# Cell cycle regulator protein, putative (PF3D7_0529500) in Plasmodium falciparum

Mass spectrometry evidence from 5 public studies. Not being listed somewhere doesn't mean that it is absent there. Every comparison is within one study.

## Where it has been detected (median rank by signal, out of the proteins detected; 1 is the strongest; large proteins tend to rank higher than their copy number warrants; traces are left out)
  stage V gametocytes  #870 of 2300 (1 study)
  asexual blood stage (Plasmodium falciparum with Homo sapiens)  #1500 of 5900 (1 study)
  cultured cells  #1300 of 3800 (2 studies)
  cultured cells (Plasmodium falciparum with Homo sapiens)  #1700 of 2500 (1 study)
  gametocytes  #2900 of 4300 (1 study)